== Homo sapiens EDC3 – Enhancer of mRNA-decapping protein 3 (entries 1 to 208 of 625) ==

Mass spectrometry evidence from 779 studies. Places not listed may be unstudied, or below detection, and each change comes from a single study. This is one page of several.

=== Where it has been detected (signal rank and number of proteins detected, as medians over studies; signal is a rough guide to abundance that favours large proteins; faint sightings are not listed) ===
- HEL cells	#100 of 5500 (1 study)
- JJN-3 cells	#370 of 8400 (1 study)
- pancreatic stroma	#540 of 5300 (1 study)
- MUTZ-3 cells	#490 of 4200 (1 study)
- NCI-H929 cells	#890 of 8500 (1 study)
- epithelial cells	#540 of 2900 (1 study)
- brain endothelial cells	#990 of 8500 (1 study)
- lung endothelial cells	#1000 of 8500 (1 study)
- kidney endothelial cells	#1000 of 8500 (1 study)
- liver endothelial cells	#1100 of 8400 (1 study)
- cardiac endothelial cells	#1200 of 8400 (1 study)
- blood outgrowth endothelial cells	#1200 of 8300 (1 study)
- K029A cells	#1000 of 6600 (1 study)
- QBI-293 cells	#1100 of 7000 (1 study)
- SK-MEL-2 cells	#1100 of 6600 (1 study)
- HLE-B3 cells	#920 of 4600 (1 study)
- lymphoma cell lines	#1300 of 9100 (1 study)
- mesangial cells	#1200 of 6800 (1 study)
- chronic lymphocytic leukemia cells	#790 of 3000 (1 study)
- fibroblasts (Homo sapiens with human cytomegalovirus)	#1300 of 6600 (1 study)
- SNU-C5 cells (Homo sapiens with Escherichia coli)	#1500 of 9100 (1 study)
- KM12C cells	#1300 of 6800 (1 study)
- JeKo-1 cells	#1200 of 5500 (1 study)
- SCaBER cells	#1200 of 5400 (1 study)
- Hep3B2.1-7 cells	#1400 of 6600 (1 study)
- HEK293T cells (Homo sapiens with Severe acute respiratory syndrome coronavirus 2)	#1200 of 5200 (1 study)
- 293T cells (Homo sapiens with Severe acute respiratory syndrome coronavirus 2)	#1500 of 7600 (1 study)
- NT2-D1 cells	#1200 of 4800 (1 study)
- SNU-C5 cells	#1600 of 8000 (1 study)
- Ewing sarcoma cells	#1500 of 7300 (1 study)
- MFM223 and MDA-MB-231 cells	#1500 of 6900 (1 study)
- HAP1 cells	#1600 of 7000 (12 studies, middle half 1200 to 2000)
- KM12SM cells	#1600 of 6700 (1 study)
- CD34+ hematopoietic stem/progenitor cells	#1600 of 7000 (1 study)
- cancer cell lines	#1600 of 6900 (2 studies, 880 to 2400)
- HaCaT cells (Homo sapiens with Human alphaherpesvirus 1)	#1500 of 5800 (1 study)
- KM12L4a cells	#1500 of 5600 (1 study)
- mesenchymal stem cells	#1700 of 6900 (2 studies, 1600 to 1800)
- HEK293T cells	#1500 of 5500 (42 studies, middle half 1300 to 1900)
- ML-2 cells	#1600 of 5800 (1 study)
- U1 cells (Homo sapiens with Human immunodeficiency virus 1)	#1700 of 6400 (1 study)
- 1321N1 cells	#2200 of 11000 (1 study)
- 293T cells	#1600 of 5400 (2 studies, 1500 to 1600)
- aortic endothelial cells	#1700 of 6100 (2 studies, 970 to 2400)
- MOLT-4 cells	#1600 of 5600 (2 studies, 1200 to 2000)
- SET-2 cells	#1600 of 5900 (1 study)
- U937 cells	#1600 of 5400 (6 studies, 620 to 2300)
- LS180 cells	#2200 of 11000 (1 study)
- T-REx-293 cells	#1800 of 7100 (2 studies, 1700 to 1900)
- Flp-In T-REx 293 cells	#2000 of 8300 (1 study)
- HaCaT cells	#2000 of 8400 (3 studies, 1600 to 2900)
- fibroblasts (Homo sapiens with Murine respirovirus)	#1800 of 7300 (1 study)
- GSC456 glioblastoma stem cells	#1800 of 7000 (1 study)
- T-ALL cells	#1500 of 4800 (2 studies, 1300 to 1700)
- HL-60 cells	#1600 of 5500 (4 studies, 1100 to 2000)
- Huh7 cells (Homo sapiens with Severe acute respiratory syndrome coronavirus 2)	#1700 of 5900 (2 studies, 1300 to 2100)
- NB1 cells	#2000 of 8300 (2 studies, 1500 to 2600)
- hESC-derived organoids	#1900 of 7200 (1 study)
- HEL92.1.7 cells	#1700 of 5800 (1 study)
- Jurkat cells	#1800 of 6300 (16 studies, middle half 1400 to 2200)
- RS4;11 cells	#1700 of 5800 (1 study)
- TIG-3 cells	#1800 of 6700 (1 study)
- SeAx cells	#1300 of 3500 (1 study)
- NT2 cells	#1800 of 6100 (2 studies, 1500 to 2100)
- OCI-Ly1 cells	#2000 of 7900 (1 study)
- iPSC-derived dopaminergic neurons	#2100 of 8800 (1 study)
- Flp-In 293 cells	#2000 of 7700 (1 study)
- iPSC-derived neuronal cells	#2000 of 7600 (1 study)
- LS174T cells	#1800 of 6000 (1 study)
- HEK293 cells	#1800 of 6000 (44 studies, middle half 1500 to 2200)
- KG-1 cells	#1800 of 6000 (1 study)
- cultured breast cell line	#1900 of 6900 (1 study)
- A375 cells	#1800 of 6000 (12 studies, middle half 1500 to 2300)
- KBM-7 cells	#2000 of 7500 (1 study)
- MM6 cells	#1800 of 5900 (1 study)
- iPSC-derived neural cells	#2100 of 8300 (1 study)
- induced neurons	#2000 of 7000 (4 studies, 1900 to 2200)
- MEL202 R625G-DEG cells	#2100 of 7900 (1 study)
- SK-MEL-28 cells	#2500 of 11000 (1 study)
- Expi293F cells	#1400 of 3400 (1 study)
- bone marrow mesenchymal progenitor cells	#1400 of 3500 (1 study)
- Kasumi-1 cells	#1700 of 5200 (2 studies, 1300 to 2200)
- UT-7 cells	#1800 of 5900 (1 study)
- embryoid bodies	#2000 of 7200 (1 study)
- T24 cells	#2100 of 7700 (2 studies, 1600 to 2600)
- HFFF2 cells (Homo sapiens with Human betaherpesvirus 5)	#2000 of 6800 (1 study)
- RKO cells	#1900 of 5900 (7 studies, 1600 to 2200)
- LS1034 cells	#2200 of 7900 (1 study)
- 1BR3-hTERT cells	#2100 of 7400 (1 study)
- lentoid bodies	#2300 of 8700 (1 study)
- SK-N-SH cells (Homo sapiens with Severe acute respiratory syndrome coronavirus 2)	#1700 of 4600 (1 study)
- PLB-985 cells	#1900 of 5900 (1 study)
- SD-1 cells	#1900 of 5700 (1 study)
- A-498 cells	#2100 of 7400 (1 study)
- SNU-423 cells	#2000 of 6600 (1 study)
- glioblastoma cells	#2100 of 7200 (3 studies, 1800 to 3800)
- C-28/I2 cells	#1600 of 3800 (1 study)
- LM2 cells	#2200 of 7400 (1 study)
- HFFF-TERT fibroblasts (Homo sapiens with Human betaherpesvirus 5)	#2100 of 7000 (2 studies, 1900 to 2400)
- pluripotent stem cell-derived neurons	#1600 of 4100 (1 study)
- A549 cells (Homo sapiens with Simian adenovirus Y25 with Severe acute respiratory syndrome coronavirus 2)	#2100 of 6400 (1 study)
- SW480 cells	#2200 of 7400 (6 studies, 1500 to 3600)
- OV81.2 cells	#2200 of 7200 (1 study)
- SH-SY5Y cells	#2300 of 7500 (12 studies, middle half 2000 to 2600)
- neural progenitor cells	#2200 of 7300 (3 studies, 2100 to 2500)
- iPSC-derived neurons	#2200 of 6900 (5 studies, 2100 to 5100)
- LNCaP AI cells	#2100 of 6700 (1 study)
- neurons	#2000 of 5800 (1 study)
- medulloblastoma tumor	#2400 of 8300 (1 study)
- medulloblastoma	#2300 of 7700 (2 studies, 2300 to 2400)
- Panc 10.05 cells	#2000 of 5500 (1 study)
- SK-N-BE(2) cells	#2200 of 6600 (2 studies, 2000 to 2300)
- colon organoids	#2300 of 7500 (1 study)
- PANC-1 cells	#2300 of 7200 (4 studies, 1900 to 2900)
- KG-1a cells	#2100 of 6000 (1 study)
- Huh7 cells (Homo sapiens with SARS coronavirus)	#2200 of 6500 (1 study)
- SK-N-BE(2) cells (Homo sapiens with Human alphaherpesvirus 3)	#2000 of 5600 (1 study)
- induced hepatocytes	#2100 of 5900 (1 study)
- VL-17A cells	#2100 of 6100 (1 study)
- RC-K8 cells	#2400 of 7800 (1 study)
- giant cell tumor of bone cells	#2300 of 7000 (1 study)
- MO3.13 cells	#1200 of 2000 (3 studies, 700 to 1600)
- Caco-2 cells (Homo sapiens with Severe acute respiratory syndrome coronavirus 2)	#1900 of 5100 (4 studies, 1800 to 3000)
- SEM cells	#2400 of 8100 (1 study)
- iPSC-derived retinal pigment epithelium	#2400 of 7600 (1 study)
- SW480 and SW620 cells	#1600 of 3700 (1 study)
- NCI-H1568 cells	#2300 of 7200 (1 study)
- tumor	#2200 of 6200 (1 study)
- SK-MEL-147 cells	#2400 of 8000 (1 study)
- SIG-M5 cells	#2100 of 5800 (1 study)
- HEK293A cells	#1800 of 4400 (1 study)
- Mono-Mac-6 cells	#2100 of 6000 (1 study)
- iPSC-derived cardiac cells	#2300 of 6800 (1 study)
- cholangiocytes	#2400 of 7500 (1 study)
- BeWo b30 cells	#1800 of 4000 (1 study)
- Huh7 xenograft tumor (Homo sapiens with Mus musculus)	#1800 of 4400 (1 study)
- ME-1 cells	#2100 of 5800 (1 study)
- MCF7 and T47D cells	#2400 of 7400 (1 study)
- cerebral organoids	#2200 of 6100 (7 studies, 2000 to 3500)
- HCT116 cells	#2100 of 5700 (28 studies, middle half 1800 to 2400)
- cortical organoids	#2000 of 4900 (4 studies, 1600 to 2800)
- EOL-1 cells	#2200 of 5900 (1 study)
- H9 embryonic stem cells	#1900 of 4600 (1 study)
- brain organoids (Homo sapiens with Oropouche virus)	#2100 of 5200 (1 study)
- double-positive cells	#2200 of 5800 (1 study)
- MRC-5 cells (Homo sapiens with Simian adenovirus Y25 with Severe acute respiratory syndrome coronavirus 2)	#2200 of 5900 (1 study)
- Merkel cell carcinoma xenograft tumor (Homo sapiens with Mus musculus)	#3000 of 11000 (1 study)
- induced pluripotent stem cells	#2500 of 7300 (17 studies, middle half 2000 to 2700)
- mobilized peripheral blood CD34+ cells	#2600 of 8300 (1 study)
- Huh7 cells	#2500 of 7400 (9 studies, middle half 2100 to 2800)
- K562 cells	#2300 of 6100 (21 studies, middle half 1900 to 2900)
- MNT-1 cells	#2200 of 5800 (2 studies, 2000 to 2300)
- HT-29 cells	#2500 of 7500 (5 studies, 2100 to 3300)
- SKOV3-IP1 cells	#2300 of 6300 (1 study)
- SW620 cells	#2400 of 6800 (3 studies, 1400 to 3000)
- Ewing sarcoma xenograft tumors (Homo sapiens with Mus musculus)	#2200 of 5600 (1 study)
- A431/CCKBR cells	#1700 of 3500 (1 study)
- PL-21 cells	#2200 of 5700 (1 study)
- RD cells	#2600 of 7700 (2 studies, 2500 to 2600)
- D283 Med cells	#2900 of 9600 (1 study)
- TEX cells	#2400 of 6800 (1 study)
- THP-1 cells (Homo sapiens with Semliki Forest virus)	#2100 of 4900 (1 study)
- T2 cells	#2000 of 4700 (1 study)
- U-87 MG cells	#2500 of 7400 (3 studies, 2000 to 3200)
- VCaP cells	#2400 of 6300 (2 studies, 1900 to 2800)
- low-grade serous ovarian carcinoma cell lines	#2200 of 5500 (1 study)
- HFFF-TERT fibroblasts (Homo sapiens with Vaccinia virus)	#2500 of 6900 (2 studies, 1600 to 3400)
- HFFF-TERT fibroblasts	#2500 of 6900 (2 studies, 1600 to 3400)
- LX-2 cells	#2600 of 7300 (2 studies, 1600 to 3500)
- WM239A cells	#2500 of 7200 (1 study)
- OCI-AML2 cells	#2200 of 5200 (2 studies, 1900 to 2500)
- MRC-5 cells	#2300 of 5900 (1 study)
- MelJuSo cells	#2200 of 5000 (2 studies, 2100 to 2300)
- pluripotent stem cells	#2300 of 5600 (1 study)
- PC-3 cells	#2500 of 6900 (7 studies, 2400 to 4200)
- Huh1 cells	#2400 of 5900 (2 studies, 2300 to 2400)
- NB4 cells	#2200 of 4900 (2 studies, 1700 to 2600)
- organotypic epidermis	#2500 of 6700 (1 study)
- Mast97 cells	#2900 of 8700 (1 study)
- OPM-2 cells	#2800 of 8100 (1 study)
- fibroblasts	#2600 of 7300 (3 studies, 1900 to 3800)
- iPSC-derived myoblasts	#2300 of 5700 (1 study)
- SKM-1 cells	#2400 of 6000 (1 study)
- BJ-5ta cells	#2500 of 6400 (1 study)
- A2780 cells	#2700 of 7300 (3 studies, 1000 to 2800)
- HEK293 Flp-In cells	#2800 of 8400 (1 study)
- bone marrow plasma cells	#2400 of 5900 (1 study)
- testis	#2400 of 5700 (1 study)
- CD4+ CAR-T cells	#2200 of 5100 (1 study)
- AC16 cells (Homo sapiens with Severe acute respiratory syndrome coronavirus 2)	#2100 of 4400 (1 study)
- U2OS cells	#2500 of 6400 (15 studies, middle half 2300 to 3200)
- ALL-SIL cells	#1800 of 3300 (1 study)
- BT-20 cells	#2800 of 8100 (1 study)
- iPS cells	#2600 of 7100 (2 studies, 2300 to 2900)
- N/TERT keratinocytes	#2100 of 4700 (1 study)
- A549-ACE2 cells (Homo sapiens with Severe acute respiratory syndrome coronavirus 2)	#2200 of 5200 (3 studies, 1600 to 3100)
- A431 cells	#2800 of 8000 (2 studies, 2800 to 2900)
- OCI-AML5 cells	#2400 of 5900 (1 study)
- SK-N-SH cells (Homo sapiens with West Nile virus)	#1800 of 3200 (1 study)
- MM.1S cells	#2400 of 5600 (8 studies, middle half 2000 to 2900)
- LP-1 cells	#2800 of 8100 (1 study)
- RPMI-8226 cells	#2500 of 6200 (2 studies, 2100 to 2900)
- Calu-3 cells (Homo sapiens with Severe acute respiratory syndrome coronavirus 2)	#2700 of 7400 (3 studies, 2600 to 3000)
- SK-MEL-239 cells	#2200 of 4700 (1 study)
- SK-OV-3 cells	#2000 of 3900 (1 study)
- T cells	#2100 of 4200 (4 studies, 770 to 2400)
- CD4+ T cells	#2800 of 7700 (2 studies, 2700 to 2900)
- HMy2.C1R cells	#2800 of 7700 (1 study)